Title: dbp7 – ATP-dependent RNA helicase dbp7 in Schizosaccharomyces pombe [O60173]

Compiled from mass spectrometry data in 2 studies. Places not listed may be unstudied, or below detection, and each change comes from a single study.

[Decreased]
phosphate-free medium for 4 h vs before starvation, in Schizosaccharomyces pombe whole-cell lysates: 1.3-fold
phosphate-free medium for 8 h vs before starvation, in Schizosaccharomyces pombe whole-cell lysates: 1.9-fold
phosphate-free medium for 12 h vs before starvation, in Schizosaccharomyces pombe whole-cell lysates: 2.2-fold
phosphate-free medium for 24 h vs before starvation, in Schizosaccharomyces pombe whole-cell lysates: 2.3-fold
phosphate starvation for 12 h vs phosphate-replete medium, in culture medium of Schizosaccharomyces pombe cells grown in defined synthetic medium for 12 h: 2.6-fold (n=3)